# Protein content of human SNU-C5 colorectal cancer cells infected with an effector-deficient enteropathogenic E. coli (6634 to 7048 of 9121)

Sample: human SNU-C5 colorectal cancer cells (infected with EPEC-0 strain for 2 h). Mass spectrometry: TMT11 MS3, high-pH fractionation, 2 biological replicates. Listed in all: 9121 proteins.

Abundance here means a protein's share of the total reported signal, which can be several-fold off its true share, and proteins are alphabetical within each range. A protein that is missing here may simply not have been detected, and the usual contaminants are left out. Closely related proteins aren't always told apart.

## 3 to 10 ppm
ABCC3 [O15438]
ACAD11 [Q709F0]
ACTBL2 [Q562R1]
ACTR6 [Q9GZN1]
ACVR1 [Q04771]
ADGRF1 [Q5T601]
ADGRG1 [Q9Y653]
ALG12 [Q9BV10]
ALKBH1 [Q13686]
ALKBH4 [Q9NXW9]
AMZ2 [Q86W34]
ANGEL1 [Q9UNK9]
ANKH [Q9HCJ1]
ANKRD13A [Q8IZ07]
ANKRD40 [Q6AI12]
ANXA9 [O76027]
AP4M1 [O00189]
AP5M1 [Q9H0R1]
ARHGAP8 [P85298]
ARHGEF17 [Q96PE2]
ARRB1 [P49407]
ATF6 [P18850]
ATP5MK [Q96IX5]
ATP9B [O43861]
atpH [P0ABA4] from Escherichia coli
ATXN7 [O15265]
B4GALT3 [O60512]
B4GALT4 [O60513]
B4GAT1 [O43505]
BANP [Q8N9N5]
BARD1 [Q99728]
bcsB [P37652] from Escherichia coli
BDH1 [Q02338]
BET1L [Q9NYM9]
BICRA [Q9NZM4]
BMI1 [P35226]
BRCA2 [P51587]
BRD9 [Q9H8M2]
BRIP1 [Q9BX63]
C1orf122 [Q6ZSJ8]
C2orf76 [Q3KRA6]
C4BPB [P20851]
C4orf33 [Q8N1A6]
CAMK1D [Q8IU85]
CAPRIN2 [Q6IMN6]
CCDC117 [Q8IWD4]
CCDC174 [Q6PII3]
CCN1 [O00622]
CD70 [P32970]
CD82 [P27701]
CDK17 [Q00537]
CDKN3 [Q16667]
CEP76 [Q8TAP6]
CERS5 [Q8N5B7]
CIAO3 [Q9H6Q4]
codA [P25524] from Escherichia coli
COMMD7 [Q86VX2]
corC [P0AE78] from Escherichia coli
COX14 [Q96I36]
CPNE2 [Q96FN4]
CPTP [Q5TA50]
CRBN [Q96SW2]
CRIPT [Q9P021]
CTNNA2 [P26232]
CTU1 [Q7Z7A3]
CUEDC2 [Q9H467]
CUL7 [Q14999]
CYP2S1 [Q96SQ9]
CYP4V2 [Q6ZWL3]
cysB [P0A9F3] from Escherichia coli
cysI [P17846] from Escherichia coli
DCAF10 [Q5QP82]
DCAF15 [Q66K64]
DCAF4 [Q8WV16]
DCAF6 [Q58WW2]
DERL1 [Q9BUN8]
dld [P06149] from Escherichia coli
DMXL1 [Q9Y485]
dnaA [P03004] from Escherichia coli
DNAH5 [Q8TE73]
DOT1L [Q8TEK3]
dps [P0ABT2] from Escherichia coli
DTWD1 [Q8N5C7]
DTWD2 [Q8NBA8]
E2F4 [Q16254]
EBAG9 [O00559]
EDRF1 [Q3B7T1]
EEF1AKMT1 [Q8WVE0]
EFNB1 [P98172]
efp [P0A6N4] from Escherichia coli
EIF5A2 [Q9GZV4]
ENTR1 [Q96C92]
eptC [P0CB39] from Escherichia coli
ERICH1 [Q86X53]
ESRRA [P11474]
exbD [P0ABV2] from Escherichia coli
F2RL1 [P55085]
FA2H [Q7L5A8]
fabZ [P0A6Q6] from Escherichia coli
FAM118A [Q9NWS6]
FAM168A [Q92567]
FAM174A [Q8TBP5]
FARP1 [Q9Y4F1]
FBXO9 [Q9UK97]
FCHSD1 [Q86WN1]
feoB [P33650] from Escherichia coli
FHIP1A [Q05DH4]
FHIP1B [Q8N612]
FLNC [Q14315]
fnr [P0A9E5] from Escherichia coli
folD [P24186] from Escherichia coli
FOXC1 [Q12948]
FOXP4 [Q8IVH2]
FRAS1 [Q86XX4]
FRMD5 [Q7Z6J6]
fucU [P0AEN8] from Escherichia coli
galE [P09147] from Escherichia coli
galM [P0A9C3] from Escherichia coli
GDE1 [Q9NZC3]
GDPGP1 [Q6ZNW5]
gfcC [P75883] from Escherichia coli
GK5 [Q6ZS86]
glgP [P0AC86] from Escherichia coli
GLS2 [Q9UI32]
GNAI1 [P63096]
GNAT3 [A8MTJ3]
gnsA [P0AC92] from Escherichia coli
GON4L [Q3T8J9]
GON7 [Q9BXV9]
GPBP1 [Q86WP2]
GRB7 [Q14451]
gshA [P0A6W9] from Escherichia coli
gudD [P0AES2] from Escherichia coli
H2AC20 [Q16777]
HASPIN [Q8TF76]
HEATR6 [Q6AI08]
hemX [P09127] from Escherichia coli
HLA-H [P01893]
HOXA10 [P31260]
HOXB9 [P17482]
HPS5 [Q9UPZ3]
hscA [P0A6Z1] from Escherichia coli
hsdM [Q47163] from Escherichia coli
HSPA2 [P54652]
ibpA [P0C054] from Escherichia coli
IDS [P22304]
IFT22 [Q9H7X7]
IFT52 [Q9Y366]
IFT56 [A0AVF1]
IGFBP6 [P24592]
IKZF5 [Q9H5V7]
IL32 [P24001]
INPP4A [Q96PE3]
INSR [P06213]
ispF [P62617] from Escherichia coli
ivy [P0AD59] from Escherichia coli
JADE3 [Q92613]
JMY [Q8N9B5]
JUND [P17535]
KANSL3 [Q9P2N6]
KAT14 [Q9H8E8]
KAT6A [Q92794]
KCMF1 [Q9P0J7]
KCTD10 [Q9H3F6]
KCTD5 [Q9NXV2]
KCTD9 [Q7L273]
KDF1 [Q8NAX2]
KDM1B [Q8NB78]
KDM2B [Q8NHM5]
KDM4B [O94953]
KIAA0040 [Q15053]
KIF27 [Q86VH2]
KIF7 [Q2M1P5]
KLF3 [P57682]
LCMT2 [O60294]
LMBR1 [Q8WVP7]
lolA [P61316] from Escherichia coli
LPCAT4 [Q643R3]
lpoA [P45464] from Escherichia coli
lptA [P0ADV1] from Escherichia coli
lptB [P0A9V1] from Escherichia coli
LRR1 [Q96L50]
LTBP3 [Q9NS15]
LTO1 [Q8WV07]
LYRM2 [Q9NU23]
MAGI3 [Q5TCQ9]
MAN2A2 [P49641]
MAP3K6 [O95382]
MAPK11 [Q15759]
MAPKAPK5 [Q8IW41]
MARF1 [Q9Y4F3]
MB21D2 [Q8IYB1]
MBNL3 [Q9NUK0]
MBOAT2 [Q6ZWT7]
MBTPS1 [Q14703]
MCEE [Q96PE7]
MELTF [P08582]
metJ [P0A8U6] from Escherichia coli
MGAT4B [Q9UQ53]
MGRN1 [O60291]
Mgu [P10746]
MIGA1 [Q8NAN2]
mipA [P0A908] from Escherichia coli
MLPH [Q9BV36]
MMADHC [Q9H3L0]
mnmA [P25745] from Escherichia coli
mnmG [P0A6U3] from Escherichia coli
MNX1 [P50219]
moaB [P0AEZ9] from Escherichia coli
MRPL36 [Q9P0J6]
MRPS14 [O60783]
MRPS18C [Q9Y3D5]
MSI1 [O43347]
MSL1 [Q68DK7]
MSRB2 [Q9Y3D2]
MT-ND1 [P03886]
MTF2 [Q9Y483]
MTFR1 [Q15390]
MTHFD2L [Q9H903]
MTMR3 [Q13615]
mtnN [P0AF12] from Escherichia coli
MYL9 [P24844]
MYO10 [Q9HD67]
N4BP2L2 [Q92802]
nagA [P0AF18] from Escherichia coli
NCOA6 [Q14686]
NDEL1 [Q9GZM8]
NDFIP1 [Q9BT67]
NECTIN3 [Q9NQS3]
NEK3 [P51956]
NGLY1 [Q96IV0]
NIN [Q8N4C6]
NKIRAS2 [Q9NYR9]
nlpA [P04846] from Escherichia coli
NME2P1 [O60361]
NOCT [Q9UK39]
NPRL3 [Q12980]
NR2C1 [P13056]
NR2F2 [P24468]
NRIP1 [P48552]
OFD1 [O75665]
ORMDL2 [Q53FV1]
OTUB2 [Q96DC9]
OTUD7B [Q6GQQ9]
P4HTM [Q9NXG6]
PACC1 [Q9H813]
PAFAH2 [Q99487]
PARP10 [Q53GL7]
PCCB [P05166]
PCYOX1L [Q8NBM8]
PDSS2 [Q86YH6]
PEX13 [Q92968]
pflA [P0A9N4] from Escherichia coli
PGAP4 [Q9BRR3]
PHACTR2 [O75167]
PHAF1 [Q9BSU1]
PIAS4 [Q8N2W9]
PLA2G15 [Q8NCC3]
PLAAT3 [P53816]
PLK2 [Q9NYY3]
PLXNA2 [O75051]
pmbA [P0AFK0] from Escherichia coli
PMEPA1 [Q969W9]
PMM1 [Q92871]
POGLUT3 [Q7Z4H8]
POLG2 [Q9UHN1]
POLR3K [Q9Y2Y1]
PORCN [Q9H237]
POT1 [Q9NUX5]
ppiA [P0AFL3] from Escherichia coli
ppk [P0A7B1] from Escherichia coli
PPM1D [O15297]
ppnN [P0ADR8] from Escherichia coli
PPP1CC [P36873]
PPP1R37 [O75864]
prfC [P0A7I4] from Escherichia coli
PSMC3IP [Q9P2W1]
PTP4A2 [Q12974]
purK [P09029] from Escherichia coli
PUS3 [Q9BZE2]
queE [P64554] from Escherichia coli
RAB43 [Q86YS6]
RAC3 [P60763]
rapA [P60240] from Escherichia coli
RBCK1 [Q9BYM8]
RBFA [Q8N0V3]
rbfA [P0A7G2] from Escherichia coli
RCHY1 [Q96PM5]
rcsF [P69411] from Escherichia coli
REXO1 [Q8N1G1]
RFXAP [O00287]
RGS3 [P49796]
RHOB [P62745]
RIMBP3 [Q9UFD9]
rimO [P0AEI4] from Escherichia coli
RLF [Q13129]
rlmB [P63177] from Escherichia coli
rlmE [P0C0R7] from Escherichia coli
rlmI [P75876] from Escherichia coli
RMI1 [Q9H9A7]
RND3 [P61587]
RNF121 [Q9H920]
RNF128 [Q8TEB7]
RNF13 [O43567]
RNF34 [Q969K3]
rpe [P0AG07] from Escherichia coli
RPP14 [O95059]
rsuA [P0AA43] from Escherichia coli
SAMD12 [Q8N8I0]
SAP30L [Q9HAJ7]
SCAPER [Q9BY12]
SCFD2 [Q8WU76]
SECISBP2L [Q93073]
SEL1L3 [Q68CR1]
SENP2 [Q9HC62]
SERGEF [Q9UGK8]
SGF29 [Q96ES7]
SH3BP2 [P78314]
SHB [Q15464]
SIK2 [Q9H0K1]
SIMC1 [Q8NDZ2]
SKIC3 [Q6PGP7]
SLC11A2 [P49281]
SLC12A4 [Q9UP95]
SLC26A6 [Q9BXS9]
SLC39A6 [Q13433]
SMPDL3A [Q92484]
SMYD4 [Q8IYR2]
SNRK [Q9NRH2]
SNX21 [Q969T3]
SNX30 [Q5VWJ9]
SNX33 [Q8WV41]
SP4 [Q02446]
SPATA20 [Q8TB22]
speE [P09158] from Escherichia coli
SPRED1 [Q7Z699]
STARD4 [Q96DR4]
STK11 [Q15831]
STXBP6 [Q8NFX7]
SUDS3 [Q9H7L9]
SUV39H1 [O43463]
SUV39H2 [Q9H5I1]
TAPT1 [Q6NXT6]
TARBP1 [Q13395]
TBC1D14 [Q9P2M4]
TCEAL1 [Q15170]
TGIF2 [Q9GZN2]
THBS1 [P07996]
TIMM10B [Q9Y5J6]
TLN2 [Q9Y4G6]
TMEM120A [Q9BXJ8]
TMEM177 [Q53S58]
TMEM9 [Q9P0T7]
TMUB1 [Q9BVT8]
TNFRSF10D [Q9UBN6]
TNFRSF12A [Q9NP84]
TOM1L2 [Q6ZVM7]
TPCN1 [Q9ULQ1]
TPST2 [O60704]
TRAF6 [Q9Y4K3]
TRAM2 [Q15035]
TRIM15 [Q9C019]
TRIM8 [Q9BZR9]
trmJ [P0AE01] from Escherichia coli
TRNAU1AP [Q9NX07]
TSTD1 [Q8NFU3]
TTC39B [Q5VTQ0]
TUBD1 [Q9UJT1]
TUFT1 [Q9NNX1]
TUSC2 [O75896]
TUT1 [Q9H6E5]
TXNL4B [Q9NX01]
TXNRD3 [Q86VQ6]
tyrB [P04693] from Escherichia coli
UBB [P0CG47]
UBE2J2 [Q8N2K1]
ubiK [Q46868] from Escherichia coli
UCK1 [Q9HA47]
UEVLD [Q8IX04]
USF1 [P22415]
USP36 [Q9P275]
USP38 [Q8NB14]
uxuA [P24215] from Escherichia coli
VEZT [Q9HBM0]
VPS41 [P49754]
WNK3 [Q9BYP7]
WWOX [Q9NZC7]
XPR1 [Q9UBH6]
ycaR [P0AAZ7] from Escherichia coli
yceI [P0A8X2] from Escherichia coli
ydbK [P52647] from Escherichia coli
yeaR [P64488] from Escherichia coli
yfiF [P0AGJ5] from Escherichia coli
YIF1A [O95070]
yihD [P0ADP9] from Escherichia coli
YIPF6 [Q96EC8]
yjdM [P0AFJ1] from Escherichia coli
yjiA [P24203] from Escherichia coli
yoaB [P0AEB7] from Escherichia coli
YPEL5 [P62699]
zapB [P0AF36] from Escherichia coli
ZC3H8 [Q8N5P1]
ZFYVE19 [Q96K21]
ZFYVE9 [O95405]
ZHX2 [Q9Y6X8]
ZMYM1 [Q5SVZ6]
ZNF112 [Q9UJU3]
ZNF142 [P52746]
ZNF639 [Q9UID6]
ZNF664 [Q8N3J9]
ZNF687 [Q8N1G0]
ZNF691 [Q5VV52]
znuA [P39172] from Escherichia coli
ZSCAN12 [O43309]
ZZZ3 [Q8IYH5]